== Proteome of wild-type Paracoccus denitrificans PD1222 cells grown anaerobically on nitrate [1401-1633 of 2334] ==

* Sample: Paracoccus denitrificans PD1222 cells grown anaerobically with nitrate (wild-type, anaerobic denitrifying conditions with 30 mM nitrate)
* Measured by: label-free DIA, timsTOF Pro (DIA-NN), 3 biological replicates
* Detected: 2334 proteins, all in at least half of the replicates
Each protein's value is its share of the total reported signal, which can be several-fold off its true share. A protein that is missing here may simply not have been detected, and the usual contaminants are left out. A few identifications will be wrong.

1401. Pden_4099, Cysteine desulfuration protein SufE — 49 ppm
1402. Pden_3497, TRAP dicarboxylate transporter-DctP subunit — 49 ppm
1403. Pden_2528, DUF1801 domain-containing protein — 49 ppm
1404. Pden_0635, NUDIX hydrolase — 49 ppm
1405. Pden_4804, Phenylacetic acid degradation protein paaN — 49 ppm
1406. ung, Uracil-DNA glycosylase — 49 ppm
1407. Pden_1992, Major facilitator superfamily MFS_1 — 49 ppm
1408. miaB, tRNA-2-methylthio-N(6)-dimethylallyladenosine synthase — 49 ppm
1409. Pden_2532, Cobaltochelatase CobN subunit — 49 ppm
1410. Pden_1763, Nucleoside ABC transporter ATP-binding protein — 48 ppm
1411. Pden_1067, OsmC family protein — 48 ppm
1412. vapC, Ribonuclease VapC — 48 ppm
1413. Pden_2197, Export-related chaperone CsaA — 48 ppm
1414. Pden_2535, Precorrin-2 C20-methyltransferase — 48 ppm
1415. Pden_2415, Transcriptional regulator, XRE family — 48 ppm
1416. dapE, Succinyl-diaminopimelate desuccinylase — 48 ppm
1417. Pden_1675, 3D-(3,5/4)-trihydroxycyclohexane-1,2-dione hydrolase — 48 ppm
1418. Pden_1526, Helicase domain protein — 48 ppm
1419. Pden_3635, LprI domain-containing protein — 48 ppm
1420. Pden_4128, Histidine kinase — 48 ppm
1421. dxr, 1-deoxy-D-xylulose 5-phosphate reductoisomerase — 48 ppm
1422. Pden_5012, ABC transporter substrate-binding protein — 47 ppm
1423. Pden_4759, Dihydrolipoamide acetyltransferase component of pyruvate dehydrogenase complex — 47 ppm
1424. Pden_2687, Peptidase U62, modulator of DNA gyrase — 47 ppm
1425. Pden_0860, DUF192 domain-containing protein — 47 ppm
1426. Pden_4546, TRAP dicarboxylate transporter-DctP subunit — 47 ppm
1427. Pden_4286, Transcriptional regulator, LysR family — 47 ppm, seen in 2 of 3
1428. Pden_1240, Peptidoglycan-binding domain 1 protein — 47 ppm
1429. Pden_4181, Mannitol-binding protein / sorbitol-binding protein — 47 ppm
1430. Pden_0435, Threonylcarbamoyl-AMP synthase — 47 ppm
1431. Pden_5125, Putative monooxygenase protein — 47 ppm
1432. Pden_4558, RNA polymerase, sigma-24 subunit, ECF subfamily — 47 ppm
1433. Pden_2061, DNA (cytosine-5-)-methyltransferase — 47 ppm
1434. Pden_3157, Plasmid pRiA4b ORF-3 family protein — 47 ppm
1435. Pden_2232, NADH dehydrogenase subunit M — 47 ppm
1436. Pden_2444, Type VI secretion system contractile sheath large subunit — 47 ppm
1437. Pden_0232, Transcriptional regulator, TetR family — 47 ppm
1438. Pden_0417, DUF1491 family protein — 46 ppm
1439. Pden_0788, Replication-associated recombination protein A — 46 ppm
1440. Pden_3535, Glutathione S-transferase, N-terminal domain — 46 ppm
1441. Pden_4873, Putative spermidine/putrescine transport system substrate-binding protein — 46 ppm
1442. Pden_4559, Anti-sigma factor — 46 ppm
1443. Pden_0719, Amino acid ABC transporter ATP-binding protein, PAAT family — 46 ppm
1444. hflX, GTPase HflX — 46 ppm
1445. Pden_3709, Polyphosphate kinase — 46 ppm
1446. Pden_2795, Putative helicase/exonuclease — 46 ppm
1447. Pden_0792, ATP12 ATPase — 46 ppm
1448. Pden_1867, Condensin subunit ScpA — 46 ppm
1449. ade, Adenine deaminase — 46 ppm
1450. Pden_4295, DNA helicase — 46 ppm
1451. Pden_3512, Transcriptional regulator, MarR family — 46 ppm
1452. Pden_1304, Dipeptidase AC, Metallo peptidase, MEROPS family M19 — 46 ppm
1453. ruvB, Holliday junction branch migration complex subunit RuvB — 46 ppm
1454. Pden_2656, DNA helicase — 46 ppm
1455. der, GTPase Der — 46 ppm
1456. Pden_4865, Aldehyde dehydrogenase — 45 ppm
1457. Pden_4131, tRNA-dihydrouridine synthase — 45 ppm
1458. Pden_1198, Transcriptional regulator, MarR family — 45 ppm
1459. Pden_2655, Acriflavin resistance protein — 45 ppm
1460. Pden_4300, DUF1223 domain-containing protein — 45 ppm, seen in 2 of 3
1461. Pden_2670, 2-octaprenyl-3-methyl-6-methoxy-1,4-benzoquinol hydroxylase / 2-octaprenyl-6-methoxyphenol hydroxylase — 45 ppm
1462. bhcC, 3-hydroxy-D-aspartate aldolase — 45 ppm
1463. Pden_2857, Formate dehydrogenase beta subunit — 45 ppm
1464. Pden_1988, Dihydrofolate synthase/folylpolyglutamate synthase — 45 ppm
1465. Pden_0605, Thiamine diphosphokinase — 45 ppm
1466. Pden_2967, Enoyl-CoA hydratase/isomerase — 45 ppm
1467. Pden_0957, Polyhydroxyalkanoate depolymerase, intracellular — 45 ppm
1468. Pden_4980, Alcohol dehydrogenase, zinc-binding domain protein — 44 ppm
1469. pgi, Glucose-6-phosphate isomerase — 44 ppm
1470. rnr, Ribonuclease R — 44 ppm
1471. Pden_2384, Short-chain dehydrogenase/reductase SDR — 44 ppm
1472. Pden_2803, Beta-lactamase domain protein — 44 ppm
1473. Pden_4309, Acetyl-CoA hydrolase — 44 ppm
1474. Pden_2987, Anaerobic ribonucleoside-triphosphate reductase activating protein — 44 ppm
1475. Pden_0911, Penicillin amidase, Cysteine peptidase, MEROPS family C59 — 44 ppm
1476. Pden_2469, Carbohydrate ABC transporter ATP-binding protein, CUT1 family — 44 ppm
1477. Pden_3171, Transcriptional regulator, XRE family — 44 ppm
1478. Pden_2207, Sulfate adenylyltransferase — 44 ppm
1479. Pden_2163, Alcohol dehydrogenase GroES domain protein — 44 ppm
1480. rsmG, Ribosomal RNA small subunit methyltransferase G — 44 ppm
1481. Pden_2016, Cell division protein FtsX — 44 ppm
1482. Pden_1672, 5-deoxyglucuronate isomerase — 44 ppm
1483. Pden_3614, Globin family protein — 44 ppm
1484. Pden_3963, Cysteine desulfurase — 43 ppm
1485. Pden_5113, Response regulator receiver protein — 43 ppm
1486. Pden_1877, Exonuclease RecJ — 43 ppm
1487. Pden_0443, Peptidase_M78 domain-containing protein — 43 ppm
1488. Pden_4690, Phosphatidyl-N-methylethanolamine N-methyltransferase — 43 ppm
1489. hslV, ATP-dependent protease subunit HslV — 43 ppm
1490. Pden_2757, Glycosyl transferase, family 25 — 43 ppm
1491. Pden_0550, Lytic transglycosylase, catalytic — 43 ppm
1492. Pden_2065, Cold-shock DNA-binding protein family — 43 ppm
1493. Pden_4285, Extracellular solute-binding protein, family 5 — 43 ppm
1494. Pden_2014, ABC transporter related protein — 43 ppm
1495. glyQ, Glycine--tRNA ligase alpha subunit — 43 ppm
1496. Pden_3824, CoA-binding domain protein — 43 ppm
1497. Pden_1720, Malonyl-CoA decarboxylase — 42 ppm
1498. Pden_3588, Amidohydrolase — 42 ppm
1499. Pden_3872, Glutamate dehydrogenase — 42 ppm
1500. Pden_4649, Extracellular solute-binding protein, family 1 — 42 ppm
1501. Pden_3051, Endoribonuclease L-PSP — 42 ppm
1502. ubiE, Ubiquinone/menaquinone biosynthesis C-methyltransferase UbiE — 42 ppm
1503. Pden_0470, Transcriptional regulator, GntR family — 42 ppm
1504. Pden_1762, DNA polymerase III subunit alpha — 42 ppm
1505. Pden_1679, Xylose isomerase domain protein TIM barrel — 42 ppm
1506. Pden_2086, RNA polymerase, sigma 32 subunit, RpoH — 42 ppm
1507. rpmG, Large ribosomal subunit protein bL33 — 42 ppm
1508. Pden_2155, Short-chain dehydrogenase/reductase SDR — 42 ppm, seen in 2 of 3
1509. Pden_0244, Mandelate racemase/muconate lactonizing enzyme, C-terminal domain protein — 42 ppm
1510. ppk, Polyphosphate kinase — 42 ppm
1511. Pden_2314, ABC_trans_aux domain-containing protein — 42 ppm
1512. Pden_2922, Transcriptional regulator, GntR family — 42 ppm
1513. Pden_4037, D-isomer specific 2-hydroxyacid dehydrogenase, NAD-binding protein — 41 ppm
1514. Pden_1292, AMP-dependent synthetase and ligase — 41 ppm
1515. Pden_4350, Periplasmic glucan biosynthesis protein, MdoG — 41 ppm
1516. Pden_4206, Alcohol dehydrogenase GroES domain protein — 41 ppm
1517. Pden_1949, Putative L-sorbosone dehydrogenase — 41 ppm
1518. Pden_4448, ABC transporter related protein — 41 ppm
1519. Pden_0081, Regulatory protein, LuxR — 41 ppm
1520. Pden_0851, Nicotinamidase — 41 ppm
1521. Pden_4881, Substrate-binding region of ABC-type glycine betaine transport system — 41 ppm
1522. Pden_4415, Transcriptional regulator, XRE family — 41 ppm
1523. hemA, 5-aminolevulinate synthase — 41 ppm
1524. Pden_3903, Conserved hypothetical membrane protein — 41 ppm
1525. Pden_2847, Transcriptional regulator, TetR family — 41 ppm
1526. Pden_1940, FAD dependent oxidoreductase — 41 ppm
1527. Pden_1259, Periplasmic solute binding protein — 40 ppm
1528. Pden_4867, Dihydrodipicolinate synthase — 40 ppm
1529. Pden_3143, Cold-shock DNA-binding protein family — 40 ppm
1530. Pden_4075, L-lactate dehydrogenase (Cytochrome) — 40 ppm
1531. Pden_0396, MiaB-like tRNA modifying enzyme — 40 ppm
1532. Pden_2715, Peptidase M16 domain protein — 40 ppm
1533. Pden_3998, Zinc metalloprotease — 40 ppm
1534. amn, AMP nucleosidase — 40 ppm
1535. Pden_5098, Amino acid/amide ABC transporter ATP-binding protein 1, HAAT family — 40 ppm
1536. Pden_1810, SRPBCC family protein — 40 ppm
1537. Pden_1772, Beta-lactamase domain protein — 40 ppm
1538. Pden_2913, Cobyrinic acid a,c-diamide synthase — 40 ppm
1539. Pden_2854, Putative NAD-dependent formate dehydrogenase delta subunit protein — 40 ppm
1540. Pden_3530, Siderophore-interacting protein — 40 ppm, seen in 2 of 3
1541. Pden_1290, Orn/DAP/Arg decarboxylase 2 — 40 ppm
1542. folE2, GTP cyclohydrolase FolE2 — 40 ppm
1543. Pden_3841, Helicase domain protein — 40 ppm
1544. Pden_3810, Component of SufBCD complex — 39 ppm
1545. Pden_0239, Extracellular solute-binding protein, family 5 — 39 ppm
1546. Pden_1319, Peptidase S13, D-Ala-D-Ala carboxypeptidase C — 39 ppm
1547. Pden_4400, Transcriptional regulator, GntR family — 39 ppm
1548. Pden_2767, DNA polymerase III, delta subunit — 39 ppm
1549. Pden_0145, Transcriptional regulator, CopG family — 39 ppm
1550. Pden_2515, AMP nucleosidase — 39 ppm
1551. Pden_4574, Aldo/keto reductase — 39 ppm
1552. Pden_5102, ATPase, P-type (Transporting), HAD superfamily, subfamily IC — 39 ppm
1553. Pden_0500, 3-demethylubiquinone-9 3-methyltransferase — 39 ppm
1554. Pden_0699, Multisubunit potassium/proton antiporter, PhaD subunit — 39 ppm
1555. Pden_1068, Transcriptional regulator, MarR family — 39 ppm
1556. Pden_2942, Efflux pump membrane transporter — 39 ppm
1557. Pden_1280, Antifreeze glycopeptide polyprotein — 39 ppm
1558. Pden_2368, DUF779 domain-containing protein — 39 ppm
1559. Pden_4603, Putative ABC transporter binding protein component — 39 ppm
1560. Pden_1528, DUF262 domain-containing protein — 39 ppm
1561. Pden_4066, ABC transporter related protein — 39 ppm
1562. hutU, Urocanate hydratase — 38 ppm
1563. kynU, Kynureninase — 38 ppm
1564. Pden_1803, Glycosyl transferase, group 1 — 38 ppm
1565. Pden_4792, 3-hydroxyacyl-CoA dehydrogenase — 38 ppm
1566. Pden_3772, Rap1a domain-containing protein — 38 ppm
1567. dnaG, DNA primase — 38 ppm
1568. Pden_3024, Transcriptional regulator, BadM/Rrf2 family — 38 ppm
1569. Pden_0633, Thiamine pyrophosphate enzyme TPP binding domain protein — 38 ppm
1570. Pden_2206, DUF1150 family protein — 38 ppm
1571. Pden_4604, Transcriptional regulator, IclR family — 38 ppm
1572. Pden_0823, Circularly permuted ATP-grasp type 2 domain-containing protein — 38 ppm
1573. Pden_2719, Heparinase II/III family protein — 38 ppm
1574. Pden_2744, Acetyltransferase-like protein — 38 ppm
1575. Pden_2475, Transcriptional regulator, GntR family — 38 ppm
1576. Pden_4249, Sodium:dicarboxylate symporter — 38 ppm
1577. Pden_4325, Phosphate regulon transcriptional regulatory protein PhoB — 38 ppm
1578. Pden_0144, Plasmid stabilization system — 38 ppm
1579. Pden_3341, Protein-tyrosine-phosphatase — 38 ppm
1580. Pden_1732, Putative glutathione S-transferase — 38 ppm
1581. Pden_1385, 5-formyltetrahydrofolate cyclo-ligase — 38 ppm
1582. nnrD, Bifunctional NAD(P)H-hydrate repair enzyme — 38 ppm
1583. Pden_4042, DUF3422 domain-containing protein — 38 ppm
1584. Pden_4677, PKHD-type hydroxylase Pden_4677 — 37 ppm
1585. Pden_2929, Transcriptional regulator, GntR family — 37 ppm
1586. Pden_3387, TRAP dicarboxylate transporter, DctP subunit — 37 ppm
1587. Pden_0681, Uncharacterized protein — 37 ppm
1588. Pden_2859, Transcriptional regulator, LysR family — 37 ppm
1589. Pden_0947, Glycine betaine/L-proline ABC transporter, ATPase subunit — 37 ppm
1590. Pden_4995, Transcriptional regulator, GntR family — 37 ppm
1591. Pden_5006, Aliphatic sulfonates family ABC transporter, periplasmic ligand-binding protein — 37 ppm
1592. hemC, Porphobilinogen deaminase — 37 ppm
1593. Pden_2000, YCII-related protein — 37 ppm
1594. Pden_2946, PfkB domain protein — 37 ppm
1595. Pden_2800, NAGPA domain-containing protein — 37 ppm
1596. Pden_4822, Short-chain dehydrogenase/reductase SDR — 37 ppm
1597. Pden_4399, FAD linked oxidase domain protein — 37 ppm, seen in 2 of 3
1598. Pden_1366, Uncharacterized protein — 37 ppm
1599. Pden_2286, Sulfatase — 37 ppm
1600. Pden_3692, PhoH family protein — 36 ppm
1601. Pden_2033, Penicillin-insensitive transglycosylase — 36 ppm
1602. Pden_0220, Luciferase family protein — 36 ppm
1603. Pden_2584, SAM-dependent methyltransferase — 36 ppm
1604. Pden_0046, Two component transcriptional regulator, winged helix family — 36 ppm
1605. Pden_4557, Peptidase S8 and S53, subtilisin, kexin, sedolisin — 36 ppm
1606. Pden_2865, 4HBT domain-containing protein — 36 ppm
1607. Pden_4484, DNA repair protein RecN — 36 ppm
1608. Pden_3229, MaoC_dehydrat_N domain-containing protein — 36 ppm
1609. Pden_4856, TRAP dicarboxylate transporter-DctP subunit — 36 ppm
1610. Pden_2054, BstA-like C-terminal domain-containing protein — 36 ppm
1611. Pden_0628, TerB domain-containing protein — 36 ppm
1612. Pden_3905, Glutamine amidotransferase domain-containing protein — 36 ppm
1613. Pden_3480, TRAP dicarboxylate transporter, DctP subunit — 36 ppm
1614. Pden_0923, Lipoprotein — 35 ppm
1615. Pden_5044, Aldo/keto reductase — 35 ppm
1616. Pden_0904, DNA polymerase III chi subunit, HolC — 35 ppm
1617. Pden_2167, (Glutamate--ammonia-ligase) adenylyltransferase — 35 ppm
1618. Pden_0817, CreA family protein — 35 ppm
1619. Pden_2037, Membrane fusion protein (MFP) family protein — 35 ppm
1620. mutL, DNA mismatch repair protein MutL — 35 ppm
1621. Pden_2828, Formate dehydrogenase (Quinone-dependent) iron-sulfur subunit — 35 ppm
1622. Pden_1781, Efflux pump membrane transporter — 35 ppm
1623. Pden_3554, Asparagine synthetase domain-containing protein — 35 ppm
1624. Pden_2256, DNA alkylation repair protein — 35 ppm
1625. Pden_2940, Transcriptional regulator, TetR family — 35 ppm
1626. Pden_0427, Uncharacterized protein — 35 ppm
1627. Pden_3531, Periplasmic binding protein — 35 ppm
1628. Pden_0795, L-glutamate ABC transporter membrane protein / L-asparagine ABC transporter membrane protein / L-glutamine ABC transporter membrane protein / L-aspartate ABC transporter membrane protein — 35 ppm
1629. Pden_4666, 2-dehydro-3-deoxy-L-arabinonate dehydratase — 35 ppm
1630. Pden_2936, Phospholipid/glycerol acyltransferase — 35 ppm
1631. Pden_4839, HAD-superfamily hydrolase, subfamily IA, variant 3 — 34 ppm
1632. rlmN, Dual-specificity RNA methyltransferase RlmN — 34 ppm
1633. bhcB, beta-hydroxyaspartate dehydratase — 34 ppm